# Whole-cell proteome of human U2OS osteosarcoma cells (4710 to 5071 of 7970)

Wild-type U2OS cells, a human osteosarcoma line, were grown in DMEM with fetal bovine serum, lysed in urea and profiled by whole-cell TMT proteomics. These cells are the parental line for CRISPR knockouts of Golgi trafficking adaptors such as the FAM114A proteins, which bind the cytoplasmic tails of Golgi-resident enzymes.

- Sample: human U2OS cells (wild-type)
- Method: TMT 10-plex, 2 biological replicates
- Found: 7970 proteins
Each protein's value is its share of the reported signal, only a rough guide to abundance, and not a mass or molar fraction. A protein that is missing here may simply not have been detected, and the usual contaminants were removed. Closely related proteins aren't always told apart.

rank	gene	accession	protein	abundance (ppm)
4710	CHMP2B	Q9UQN3	Charged multivesicular body protein 2b	29
4711	RMND5A	Q9H871	E3 ubiquitin-protein transferase RMND5A	29
4712	SIX4	Q9UIU6	Homeobox protein SIX4	29
4713	CDKN2AIPNL	Q96HQ2	CDKN2AIP N-terminal-like protein	29
4714	ATP6V0A2	Q9Y487	V-type proton ATPase 116 kDa subunit a 2	29
4715	RBMXL1	Q96E39	RNA binding motif protein, X-linked-like-1	29
4716	MZT1	Q08AG7	Mitotic-spindle organizing protein 1	29
4717	STX4	Q12846	Syntaxin-4	29
4718	CDC7	O00311	Cell division cycle 7-related protein kinase	29
4719	DIP2B	Q9P265	Disco-interacting protein 2 homolog B	29
4720	MED9	Q9NWA0	Mediator of RNA polymerase II transcription subunit 9	29
4721	PPOX	P50336	Protoporphyrinogen oxidase	29
4722	MSH3	P20585	DNA mismatch repair protein Msh3	29
4723	PARP9	Q8IXQ6	Protein mono-ADP-ribosyltransferase PARP9	29
4724	SKA2	Q8WVK7	Spindle and kinetochore-associated protein 2	29
4725	TIMM21	Q9BVV7	Mitochondrial import inner membrane translocase subunit Tim21	29
4726	SPAG7	O75391	Sperm-associated antigen 7	29
4727	LYRM4	Q9HD34	LYR motif-containing protein 4	29
4728	WRNIP1	Q96S55	ATPase WRNIP1	29
4729	MAGEA12	P43365	Melanoma-associated antigen 12	29
4730	MPG	P29372	DNA-3-methyladenine glycosylase	29
4731	C3orf38	Q5JPI3	Uncharacterized protein C3orf38	29
4732	CNOT6L	Q96LI5	CCR4-NOT transcription complex subunit 6-like	29
4733	TMEM167A	Q8TBQ9	Protein kish-A	29
4734	TOP3A	Q13472	DNA topoisomerase 3-alpha	29
4735	PHF12	Q96QT6	PHD finger protein 12	29
4736	VPS36	Q86VN1	Vacuolar protein-sorting-associated protein 36	29
4737	CLK3	P49761	Dual specificity protein kinase CLK3	29
4738	PARL	Q9H300	Presenilin-associated rhomboid-like protein, mitochondrial	29
4739	COMMD2	Q86X83	COMM domain-containing protein 2	29
4740	ZNF24	P17028	Zinc finger protein 24	29
4741	VPS13D	Q5THJ4	Intermembrane lipid transfer protein VPS13D	29
4742	MACROD1	Q9BQ69	ADP-ribose glycohydrolase MACROD1	29
4743	ERF	P50548	ETS domain-containing transcription factor ERF	29
4744	LZTS1	Q9Y250	Leucine zipper putative tumor suppressor 1	29
4745	MED6	O75586	Mediator of RNA polymerase II transcription subunit 6	29
4746	QPCTL	Q9NXS2	Glutaminyl-peptide cyclotransferase-like protein	29
4747	NSMCE4A	Q9NXX6	Non-structural maintenance of chromosomes element 4 homolog A	29
4748	IFT27	Q9BW83	Intraflagellar transport protein 27 homolog	29
4749	TDP2	O95551	Tyrosyl-DNA phosphodiesterase 2	29
4750	AIF1L	Q9BQI0	Allograft inflammatory factor 1-like	29
4751	KAT5	Q92993	Histone acetyltransferase KAT5	29
4752	TMEM209	Q96SK2	Transmembrane protein 209	29
4753	PLGRKT	Q9HBL7	Plasminogen receptor (KT)	29
4754	SCAMP4	Q969E2	Secretory carrier-associated membrane protein 4	29
4755	PLPP2	O43688	Phospholipid phosphatase 2	29
4756	GUK1	Q16774	Guanylate kinase	29
4757	MRPL52	Q86TS9	Large ribosomal subunit protein mL52	28
4758	TLE1/TLE4	Q04724	Transducin-like enhancer protein 1	28
4759	STARD7	Q9NQZ5	StAR-related lipid transfer protein 7, mitochondrial	28
4760	TSHZ3	Q63HK5	Teashirt homolog 3	28
4761	TRIM58	Q8NG06	E3 ubiquitin-protein ligase TRIM58	28
4762	ACAD8	Q9UKU7	Isobutyryl-CoA dehydrogenase, mitochondrial	28
4763	RELB	Q01201	Transcription factor RelB	28
4764	WRN	Q14191	Bifunctional 3'-5' exonuclease/ATP-dependent helicase WRN	28
4765	ZFYVE1	Q9HBF4	Zinc finger FYVE domain-containing protein 1	28
4766	WDR44	Q5JSH3	WD repeat-containing protein 44	28
4767	FCHO2	Q0JRZ9	F-BAR domain only protein 2	28
4768	ARHGEF12	Q9NZN5	Rho guanine nucleotide exchange factor 12	28
4769	PGP	A6NDG6	Glycerol-3-phosphate phosphatase	28
4770	RHPN2	Q8IUC4	Rhophilin-2	28
4771	RBM33	Q96EV2	RNA-binding protein 33	28
4772	RBMX2	Q9Y388	RNA-binding motif protein, X-linked 2	28
4773	OFD1	O75665	Centriole and centriolar satellite protein OFD1	28
4774	SNX7	Q9UNH6	Sorting nexin-7	28
4775	CRAT	P43155	Carnitine O-acetyltransferase	28
4776	CYP4F11	Q9HBI6	Cytochrome P450 4F11	28
4777	CCBE1	Q6UXH8	Collagen and calcium-binding EGF domain-containing protein 1	28
4778	SZRD1	Q7Z422	SUZ RNA-binding domain-containing	28
4779	CHMP6	Q96FZ7	Charged multivesicular body protein 6	28
4780	COMMD6	Q7Z4G1	COMM domain-containing protein 6	28
4781	SLC6A8	P48029	Sodium- and chloride-dependent creatine transporter 1	28
4782	KEAP1	Q14145	Kelch-like ECH-associated protein 1	28
4783	QSOX1	O00391	Sulfhydryl oxidase 1	28
4784	TCF7L2	Q9NQB0	Transcription factor 7-like 2	28
4785	SRA1	Q9HD15	Steroid receptor RNA activator 1	28
4786	TIPIN	Q9BVW5	TIMELESS-interacting protein	28
4787	FAM83H	Q6ZRV2	Protein FAM83H	28
4788	CEP76	Q8TAP6	Centrosomal protein of 76 kDa	28
4789	PYROXD1	Q8WU10	Pyridine nucleotide-disulfide oxidoreductase domain-containing protein 1	28
4790	GMPR2	Q9P2T1	GMP reductase 2	28
4791	SNX15	Q9NRS6	Sorting nexin-15	28
4792	PLEKHO2	Q8TD55	Pleckstrin homology domain-containing family O member 2	28
4793	KCTD5	Q9NXV2	BTB/POZ domain-containing protein KCTD5	28
4794	ERG28	Q9UKR5	Ergosterol biosynthetic protein 28 homolog	28
4795	EPHX2	P34913	Bifunctional epoxide hydrolase 2	28
4796	DCAF16	Q9NXF7	DDB1- and CUL4-associated factor 16	28
4797	MAGI3	Q5TCQ9	Membrane-associated guanylate kinase, WW and PDZ domain-containing protein 3	28
4798	NDUFS7	O75251	NADH dehydrogenase [ubiquinone] iron-sulfur protein 7, mitochondrial	28
4799	ATG101	Q9BSB4	Autophagy-related protein 101	28
4800	AMD1	P17707	S-adenosylmethionine decarboxylase proenzyme	28
4801	ANK2	Q01484	Ankyrin-2	28
4802	MTERF1	Q99551	Transcription termination factor 1, mitochondrial	28
4803	PTPMT1	Q8WUK0	Phosphatidylglycerophosphatase and protein-tyrosine phosphatase 1	28
4804	SPG11	Q96JI7	Spatacsin	28
4805	EOGT	Q5NDL2	EGF domain-specific O-linked N-acetylglucosamine transferase	28
4806	TFDP1	Q14186	Transcription factor Dp-1	28
4807	ARHGEF11	O15085	Rho guanine nucleotide exchange factor 11	28
4808	MYLK	Q15746	Myosin light chain kinase, smooth muscle	28
4809	DAD1	P61803	Dolichyl-diphosphooligosaccharide--protein glycosyltransferase subunit DAD1	28
4810	PPP1R9A	Q9ULJ8	Neurabin-1	27
4811	CNTNAP1	P78357	Contactin-associated protein 1	27
4812	ARHGAP12	Q8IWW6	Rho GTPase-activating protein 12	27
4813	WDR62	O43379	WD repeat-containing protein 62	27
4814	PRTFDC1	Q9NRG1	Phosphoribosyltransferase domain-containing protein 1	27
4815	GABARAP/GABARAPL1	O95166	Gamma-aminobutyric acid receptor-associated protein	27
4816	POLE4	Q9NR33	DNA polymerase epsilon subunit 4	27
4817	WDR91	A4D1P6	WD repeat-containing protein 91	27
4818	JADE1	Q6IE81	Protein Jade-1	27
4819	NPR2	P20594	Atrial natriuretic peptide receptor 2	27
4820	FZD7	O75084	Frizzled-7	27
4821	LRR1	Q96L50	Leucine-rich repeat protein 1	27
4822	HMG20B	Q9P0W2	SWI/SNF-related matrix-associated actin-dependent regulator of chromatin subfamily E member 1-related	27
4823	RASA3	Q14644	Ras GTPase-activating protein 3	27
4824	RRAGA/RRAGB	Q7L523	Ras-related GTP-binding protein A	27
4825	LRCH1	Q9Y2L9	Leucine-rich repeat and calponin homology domain-containing protein 1	27
4826	PLD3	Q8IV08	5'-3' exonuclease PLD3	27
4827	DDX31	Q9H8H2	ATP-dependent DNA helicase DDX31	27
4828	AP5M1	Q9H0R1	AP-5 complex subunit mu-1	27
4829	ABAT	P80404	4-aminobutyrate aminotransferase, mitochondrial	27
4830	SLC12A9	Q9BXP2	Solute carrier family 12 member 9	27
4831	GPR89B/GPR89A	P0CG08	Golgi pH regulator B	27
4832	TIMM8B	Q9Y5J9	Mitochondrial import inner membrane translocase subunit Tim8 B	27
4833	EML3	Q32P44	Echinoderm microtubule-associated protein-like 3	27
4834	TEX264	Q9Y6I9	Testis-expressed protein 264	27
4835	CBX4	O00257	E3 SUMO-protein ligase CBX4	27
4836	ARMC1	Q9NVT9	Armadillo repeat-containing protein 1	27
4837	HMG20A	Q9NP66	High mobility group protein 20A	27
4838	EXOG	Q9Y2C4	Nuclease EXOG, mitochondrial	27
4839	BRD3	Q15059	Bromodomain-containing protein 3	27
4840	PARD6B	Q9BYG5	Partitioning defective 6 homolog beta	27
4841	GTPBP3	Q969Y2	5-taurinomethyluridine-[tRNA] synthase subunit GTPB3, mitochondrial	27
4842	ZBTB10	Q96DT7	Zinc finger and BTB domain-containing protein 10	27
4843	XPA	P23025	DNA repair protein complementing XP-A cells	27
4844	TTC21B	Q7Z4L5	Tetratricopeptide repeat protein 21B	27
4845	CENPV	Q7Z7K6	Centromere protein V	27
4846	TSPO	P30536	Translocator protein	27
4847	TMEM106B	Q9NUM4	Transmembrane protein 106B	27
4848	ICE1	Q9Y2F5	Little elongation complex subunit 1	27
4849	PSMB8	P28062	Proteasome subunit beta type-8	27
4850	SERINC3	Q13530	Serine incorporator 3	27
4851	GDAP1	Q8TB36	Ganglioside-induced differentiation-associated protein 1	27
4852	ISCA1	Q9BUE6	Iron-sulfur cluster assembly 1 homolog, mitochondrial	27
4853	COG6	Q9Y2V7	Conserved oligomeric Golgi complex subunit 6	27
4854	OSGEPL1	Q9H4B0	tRNA N6-adenosine threonylcarbamoyltransferase, mitochondrial	27
4855	TMEM230	Q96A57	Transmembrane protein 230	27
4856	MRPL23	Q16540	Large ribosomal subunit protein uL23m	27
4857	MTG2	Q9H4K7	Mitochondrial ribosome-associated GTPase 2	27
4858	NSL1	Q96IY1	Kinetochore-associated protein NSL1 homolog	27
4859	UCKL1	Q9NWZ5	Uridine-cytidine kinase-like 1	27
4860	ISCA2	Q86U28	Iron-sulfur cluster assembly 2 homolog, mitochondrial	27
4861	PIK3R1	P27986	Phosphatidylinositol 3-kinase regulatory subunit alpha	27
4862	STK25	O00506	Serine/threonine-protein kinase 25	27
4863	GIGYF1	O75420	GRB10-interacting GYF protein 1	27
4864	TIMM10B	Q9Y5J6	Mitochondrial import inner membrane translocase subunit Tim10 B	27
4865	ZDHHC17	Q8IUH5	Palmitoyltransferase ZDHHC17	27
4866	ZFAND6	Q6FIF0	AN1-type zinc finger protein 6	27
4867	TMEM38B	Q9NVV0	Trimeric intracellular cation channel type B	27
4868	CASP8AP2	Q9UKL3	CASP8-associated protein 2	27
4869	CKAP2	Q8WWK9	Cytoskeleton-associated protein 2	27
4870	STX10	O60499	Syntaxin-10	27
4871	DNAJC16	Q9Y2G8	DnaJ homolog subfamily C member 16	27
4872	ING2	Q9H160	Inhibitor of growth protein 2	27
4873	VPS11	Q9H270	Vacuolar protein sorting-associated protein 11 homolog	27
4874	RER1	O15258	Protein RER1	27
4875	ICE2	Q659A1	Little elongation complex subunit 2	27
4876	PRR12	Q9ULL5	Proline-rich protein 12	27
4877	WDR83	Q9BRX9	WD repeat domain-containing protein 83	26
4878	CHMP7	Q8WUX9	Charged multivesicular body protein 7	26
4879	ARID3A	Q99856	AT-rich interactive domain-containing protein 3A	26
4880	UBR3	Q6ZT12	E3 ubiquitin-protein ligase UBR3	26
4881	TNC	P24821	Tenascin	26
4882	LPCAT4	Q643R3	Lysophospholipid acyltransferase LPCAT4	26
4883	FOXRED2	Q8IWF2	FAD-dependent oxidoreductase domain-containing protein 2	26
4884	ATP5F1EP2/ATP5F1E	Q5VTU8	ATP synthase subunit epsilon-like protein, mitochondrial	26
4885	MVB12A	Q96EY5	Multivesicular body subunit 12A	26
4886	MISP	Q8IVT2	Mitotic interactor and substrate of PLK1	26
4887	BUD23	O43709	18S rRNA (guanine-N(7))-methyltransferase	26
4888	MRPL27	Q9P0M9	Large ribosomal subunit protein bL27m	26
4889	ASXL1	Q8IXJ9	Polycomb group protein ASXL1	26
4890	PAIP2	Q9BPZ3	Polyadenylate-binding protein-interacting protein 2	26
4891	AKTIP	Q9H8T0	AKT-interacting protein	26
4892	NDUFB1	O75438	NADH dehydrogenase [ubiquinone] 1 beta subcomplex subunit 1	26
4893	SNAPIN	O95295	SNARE-associated protein Snapin	26
4894	RAD23A	P54725	UV excision repair protein RAD23 homolog A	26
4895	PISD	Q9UG56	Phosphatidylserine decarboxylase proenzyme, mitochondrial	26
4896	NDUFB4	O95168	NADH dehydrogenase [ubiquinone] 1 beta subcomplex subunit 4	26
4897	KCT2	Q8NC54	Keratinocyte-associated transmembrane protein 2	26
4898	YPEL5	P62699	Protein yippee-like 5	26
4899	SFXN2	Q96NB2	Sideroflexin-2	26
4900	POMGNT1	Q8WZA1	Protein O-linked-mannose beta-1,2-N-acetylglucosaminyltransferase 1	26
4901	VLDLR	P98155	Very low-density lipoprotein receptor	26
4902	FBXO7	Q9Y3I1	F-box only protein 7	26
4903	KCTD9	Q7L273	BTB/POZ domain-containing protein KCTD9	26
4904	CCNA2	P20248	Cyclin-A2	26
4905	SELENOI	Q9C0D9	Ethanolaminephosphotransferase 1	26
4906	APOBEC3C	Q9NRW3	DNA dC->dU-editing enzyme APOBEC-3C	26
4907	GTF2H4	Q92759	General transcription factor IIH subunit 4	26
4908	TAOK2	Q9UL54	Serine/threonine-protein kinase TAO2	26
4909	OIP5	O43482	Protein Mis18-beta	26
4910	CLN5	O75503	Bis(monoacylglycero)phosphate synthase CLN5	26
4911	DNMT3A	Q9Y6K1	DNA (cytosine-5)-methyltransferase 3A	26
4912	SEC24A	O95486	Protein transport protein Sec24A	26
4913	HPCAL1	P37235	Hippocalcin-like protein 1	26
4914	EPC2	Q52LR7	Enhancer of polycomb homolog 2	26
4915	SNX18	Q96RF0	Sorting nexin-18	26
4916	SNF8	Q96H20	Vacuolar-sorting protein SNF8	26
4917	RNF169	Q8NCN4	E3 ubiquitin-protein ligase RNF169	26
4918	GLTP	Q9NZD2	Glycolipid transfer protein	26
4919	TEAD4	Q15561	Transcriptional enhancer factor TEF-3	26
4920	YRDC	Q86U90	Threonylcarbamoyl-AMP synthase	26
4921	ATP9A	O75110	Probable phospholipid-transporting ATPase IIA	26
4922	SATB1	Q01826	DNA-binding protein SATB1	26
4923	OGFOD3	Q6PK18	2-oxoglutarate and iron-dependent oxygenase domain-containing protein 3	26
4924	FPGS	Q05932	Folylpolyglutamate synthase, mitochondrial	26
4925	DCUN1D3	Q8IWE4	DCN1-like protein 3	26
4926	GTSE1	Q9NYZ3	G2 and S phase-expressed protein 1	26
4927	TRIM11	Q96F44	E3 ubiquitin-protein ligase TRIM11	26
4928	RHOBTB3	O94955	Rho-related BTB domain-containing protein 3	26
4929	KCTD3	Q9Y597	BTB/POZ domain-containing protein KCTD3	26
4930	PARP12	Q9H0J9	Protein mono-ADP-ribosyltransferase PARP12	26
4931	DGKZ	Q13574	Diacylglycerol kinase zeta	26
4932	CD320	Q9NPF0	CD320 antigen	26
4933	C1orf50	Q9BV19	Uncharacterized protein C1orf50	26
4934	DEGS1	O15121	Sphingolipid delta(4)-desaturase DES1	26
4935	WDR81	Q562E7	WD repeat-containing protein 81	26
4936	PDE4DIP	Q5VU43	Myomegalin	26
4937	MIB1	Q86YT6	E3 ubiquitin-protein ligase MIB1	26
4938	PLCD3	Q8N3E9	1-phosphatidylinositol 4,5-bisphosphate phosphodiesterase delta-3	26
4939	ZNF143	P52747	Zinc finger protein 143	26
4940	TAF5L	O75529	TAF5-like RNA polymerase II p300/CBP-associated factor-associated factor 65 kDa subunit 5L	26
4941	CERS2	Q96G23	Ceramide synthase 2	26
4942	GPRASP2	Q96D09	G-protein coupled receptor-associated sorting protein 2	26
4943	CENPK	Q9BS16	Centromere protein K	26
4944	UBN1	Q9NPG3	Ubinuclein-1	26
4945	CLEC11A	Q9Y240	C-type lectin domain family 11 member A	26
4946	MED29	Q9NX70	Mediator of RNA polymerase II transcription subunit 29	26
4947	GPRIN1	Q7Z2K8	G protein-regulated inducer of neurite outgrowth 1	26
4948	ROMO1	P60602	Reactive oxygen species modulator 1	26
4949	ORC1	Q13415	Origin recognition complex subunit 1	26
4950	ARID5B	Q14865	AT-rich interactive domain-containing protein 5B	26
4951	DCBLD1	Q8N8Z6	Discoidin, CUB and LCCL domain-containing protein 1	26
4952	ZCCHC9	Q8N567	Zinc finger CCHC domain-containing protein 9	26
4953	DCTN6	O00399	Dynactin subunit 6	26
4954	SH3GLB2	Q9NR46	Endophilin-B2	26
4955	CHCHD1	Q96BP2	Small ribosomal subunit protein mS37	26
4956	TTYH3	Q9C0H2	Protein tweety homolog 3	26
4957	VANGL1	Q8TAA9	Vang-like protein 1	26
4958	CAPN5	O15484	Calpain-5	25
4959	ADAMTS12	P58397	A disintegrin and metalloproteinase with thrombospondin motifs 12	25
4960	ITPK1	Q13572	Inositol-tetrakisphosphate 1-kinase	25
4961	HAUS1	Q96CS2	HAUS augmin-like complex subunit 1	25
4962	EPB41L5	Q9HCM4	Band 4.1-like protein 5	25
4963	KIF18A	Q8NI77	Kinesin-like protein KIF18A	25
4964	POGK	Q9P215	Pogo transposable element with KRAB domain	25
4965	C6orf89	Q6UWU4	Bombesin receptor-activated protein C6orf89	25
4966	TIMM29	Q9BSF4	Mitochondrial import inner membrane translocase subunit Tim29	25
4967	USE1	Q9NZ43	Vesicle transport protein USE1	25
4968	ATG2A	Q2TAZ0	Autophagy-related protein 2 homolog A	25
4969	ELOVL5	Q9NYP7	Very long chain fatty acid elongase 5	25
4970	CEP97	Q8IW35	Centrosomal protein of 97 kDa	25
4971	PLEKHF1	Q96S99	Pleckstrin homology domain-containing family F member 1	25
4972	IVNS1ABP	Q9Y6Y0	Influenza virus NS1A-binding protein	25
4973	USP46	P62068	Ubiquitin carboxyl-terminal hydrolase 46	25
4974	CGREF1	Q99674	Cell growth regulator with EF hand domain protein 1	25
4975	SNX11	Q9Y5W9	Sorting nexin-11	25
4976	NXN	Q6DKJ4	Nucleoredoxin	25
4977	TRIM5	Q9C035	Tripartite motif-containing protein 5	25
4978	BANP	Q8N9N5	Protein BANP	25
4979	CENPT	Q96BT3	Centromere protein T	25
4980	ACAD10	Q6JQN1	Acyl-CoA dehydrogenase family member 10	25
4981	B4GALT7	Q9UBV7	Beta-1,4-galactosyltransferase 7	25
4982	NDUFB7	P17568	NADH dehydrogenase [ubiquinone] 1 beta subcomplex subunit 7	25
4983	RIPK2	O43353	Receptor-interacting serine/threonine-protein kinase 2	25
4984	HEATR3	Q7Z4Q2	HEAT repeat-containing protein 3	25
4985	TRAPPC11	Q7Z392	Trafficking protein particle complex subunit 11	25
4986	MSL1	Q68DK7	Male-specific lethal 1 homolog	25
4987	SPAG1	Q07617	Sperm-associated antigen 1	25
4988	TMEM126B	Q8IUX1	Complex I assembly factor TMEM126B, mitochondrial	25
4989	TMEM147	Q9BVK8	BOS complex subunit TMEM147	25
4990	MSLN	Q13421	Mesothelin	25
4991	SURF2	Q15527	Surfeit locus protein 2	25
4992	BTBD1	Q9H0C5	BTB/POZ domain-containing protein 1	25
4993	DHRS11	Q6UWP2	Dehydrogenase/reductase SDR family member 11	25
4994	SSH3	Q8TE77	Protein phosphatase Slingshot homolog 3	25
4995	DDRGK1	Q96HY6	DDRGK domain-containing protein 1	25
4996	TAF1B	Q53T94	TATA box-binding protein-associated factor RNA polymerase I subunit B	25
4997	SYTL4	Q96C24	Synaptotagmin-like protein 4	25
4998	KCTD15	Q96SI1	BTB/POZ domain-containing protein KCTD15	25
4999	NGLY1	Q96IV0	Peptide-N(4)-(N-acetyl-beta-glucosaminyl)asparagine amidase	25
5000	EMC3	Q9P0I2	ER membrane protein complex subunit 3	25
5001	RPP14	O95059	Ribonuclease P protein subunit p14	25
5002	SMIM12	Q96EX1	Small integral membrane protein 12	25
5003	SNX17	Q15036	Sorting nexin-17	25
5004	CHPF	Q8IZ52	Chondroitin sulfate synthase 2	25
5005	RP9	Q8TA86	Retinitis pigmentosa 9 protein	25
5006	LATS1	O95835	Serine/threonine-protein kinase LATS1	25
5007	GOLM2	Q6P4E1	Protein GOLM2	25
5008	AMBRA1	Q9C0C7	Activating molecule in BECN1-regulated autophagy protein 1	25
5009	SYNJ1	O43426	Synaptojanin-1	25
5010	TOMM6	Q96B49	Mitochondrial import receptor subunit TOM6 homolog	25
5011	TRIR	Q9BQ61	Telomerase RNA component interacting RNase	25
5012	ODF2	Q5BJF6	Outer dense fiber protein 2	25
5013	SPEG	Q15772	Striated muscle preferentially expressed protein kinase	25
5014	PAXX	Q9BUH6	Protein PAXX	25
5015	BDH1	Q02338	D-beta-hydroxybutyrate dehydrogenase, mitochondrial	25
5016	MORC3	Q14149	MORC family CW-type zinc finger protein 3	25
5017	ELFN2	Q5R3F8	Protein phosphatase 1 regulatory subunit 29	25
5018	MMADHC	Q9H3L0	Cobalamin trafficking protein CblD	25
5019	CCND1	P24385	G1/S-specific cyclin-D1	24
5020	NAA30	Q147X3	N-alpha-acetyltransferase 30	24
5021	SREBF1	P36956	Sterol regulatory element-binding protein 1	24
5022	PIGO	Q8TEQ8	GPI ethanolamine phosphate transferase 3, catalytic subunit	24
5023	SDC1	P18827	Syndecan-1	24
5024	RASA1	P20936	Ras GTPase-activating protein 1	24
5025	SLC1A4	P43007	Neutral amino acid transporter A	24
5026	PTTG1/PTTG2	O95997	Securin	24
5027	MPC2	O95563	Mitochondrial pyruvate carrier 2	24
5028	NTMT1	Q9BV86	N-terminal Xaa-Pro-Lys N-methyltransferase 1	24
5029	CASC3	O15234	Protein CASC3	24
5030	LDB1	Q86U70	LIM domain-binding protein 1	24
5031	SGTB	Q96EQ0	Small glutamine-rich tetratricopeptide repeat-containing protein beta	24
5032	KCTD20	Q7Z5Y7	BTB/POZ domain-containing protein KCTD20	24
5033	WDR41	Q9HAD4	WD repeat-containing protein 41	24
5034	ADISSP	Q9GZN8	Adipose-secreted signaling protein	24
5035	RAB13	P51153	Ras-related protein Rab-13	24
5036	MED22	Q15528	Mediator of RNA polymerase II transcription subunit 22	24
5037	KANK1	Q14678	KN motif and ankyrin repeat domain-containing protein 1	24
5038	EDEM3	Q9BZQ6	ER degradation-enhancing alpha-mannosidase-like protein 3	24
5039	DROSHA	Q9NRR4	Ribonuclease 3	24
5040	MRPL18	Q9H0U6	Large ribosomal subunit protein uL18m	24
5041	TYW1/TYW1B	Q9NV66	S-adenosyl-L-methionine-dependent tRNA 4-demethylwyosine synthase TYW1	24
5042	LCMT1	Q9UIC8	Leucine carboxyl methyltransferase 1	24
5043	FOLR1	P15328	Folate receptor alpha	24
5044	MTRF1L	Q9UGC7	Peptide chain release factor 1-like, mitochondrial	24
5045	BECN1	Q14457	Beclin-1	24
5046	ULK3	Q6PHR2	Serine/threonine-protein kinase ULK3	24
5047	SLC44A1	Q8WWI5	Choline transporter-like protein 1	24
5048	POLR3G	O15318	DNA-directed RNA polymerase III subunit RPC7	24
5049	MBTPS1	Q14703	Membrane-bound transcription factor site-1 protease	24
5050	PIBF1	Q8WXW3	Progesterone-induced-blocking factor 1	24
5051	SLC25A17	O43808	Peroxisomal membrane protein PMP34	24
5052	MED26	O95402	Mediator of RNA polymerase II transcription subunit 26	24
5053	ITGB3	P05106	Integrin beta-3	24
5054	CENPO	Q9BU64	Centromere protein O	24
5055	LMF2	Q9BU23	Lipase maturation factor 2	24
5056	ZNF384	Q8TF68	Zinc finger protein 384	24
5057	RBFA	Q8N0V3	Putative ribosome-binding factor A, mitochondrial	24
5058	IQSEC2	Q5JU85	IQ motif and SEC7 domain-containing protein 2	24
5059	TMEM167B	Q9NRX6	Protein kish-B	24
5060	GLRX5	Q86SX6	Glutaredoxin-related protein 5, mitochondrial	24
5061	TIMP2	P16035	Metalloproteinase inhibitor 2	24
5062	SLC30A7	Q8NEW0	Zinc transporter 7	24
5063	PPP2R5A	Q15172	Serine/threonine-protein phosphatase 2A 56 kDa regulatory subunit alpha isoform	24
5064	CLIP2	Q9UDT6	CAP-Gly domain-containing linker protein 2	24
5065	ZFYVE19	Q96K21	Abscission/NoCut checkpoint regulator	24
5066	RPS6KA4	O75676	Ribosomal protein S6 kinase alpha-4	24
5067	RAB43	Q86YS6	Ras-related protein Rab-43	24
5068	CLK1	P49759	Dual specificity protein kinase CLK1	24
5069	MRI1	Q9BV20	Methylthioribose-1-phosphate isomerase	24
5070	PLEK2	Q9NYT0	Pleckstrin-2	24
5071	TIAM1	Q13009	Rho guanine nucleotide exchange factor TIAM1	24